# Negative-mode metabolites in LPS-primed mouse peritoneal macrophages that engulfed Jurkat cells (4 h)

LPS-primed mouse peritoneal macrophages were fed live, IgG-coated, fluorescently labelled human Jurkat T cells for one hour. Unengulfed cells were washed away and the macrophages were left to digest their cargo. At 4 h, the engulfing macrophages were sorted by fluorescence and analysed by negative-mode LC-MS.

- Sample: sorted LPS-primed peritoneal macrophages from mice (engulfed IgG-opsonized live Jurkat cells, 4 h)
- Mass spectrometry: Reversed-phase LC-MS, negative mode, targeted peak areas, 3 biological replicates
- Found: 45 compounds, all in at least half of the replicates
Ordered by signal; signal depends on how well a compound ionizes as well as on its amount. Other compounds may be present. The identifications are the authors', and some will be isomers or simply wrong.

- Phosphate
- Glucose
- Itaconic acid
- Glyceraldehyde 3-phosphate or Dihydroxyacetone phosphate
- Citric acid
- Pyrophosphate
- Lactic acid
- Glycolic acid
- IDP
- Fructose 1,6-bisphosphate
- Malic acid
- 2-Methyleneglutaric acid
- Phosphoethanolamine
- Pimelic acid
- Pyruvic acid
- Taurine
- Glucose 6-phosphate
- Succinic acid
- Glucono-1,5-lactone
- 2-Hydroxyglutaric acid or Citramalic acid
- 9-Oxononanoic acid
- Sphinganine 1-phosphate
- 2-Phosphoglyceric acid or 3-Phosphoglyceric acid
- Ribose
- Glutathione
- Ascorbic acid
- UDP
- Ribose 1-phosphate
- Cysteic acid
- ATP
- Fumaric acid
- Glycerol 3-phosphate
- Dehydroascorbic acid
- Sedoheptulose 1-phosphate
- Phosphoenolpyruvic acid
- Phosphocreatine
- Acetyl phosphate
- 2-Oxoglutaric acid
- UDP-N-acetylglucosamine
- Anthranilic acid
- Pyridoxal
- UTP
- Indole-3-acetaldehyde
- UDP-glucose
- 6-Pyruvoyltetrahydropterin

Itaconic acid, the antimicrobial and immunomodulatory metabolite made by inflammatory macrophages, ranks third. Glycolytic and citric acid cycle intermediates such as triose phosphates, citrate, lactate and malate are also prominent. Part of the signal may come from the digested human Jurkat cells.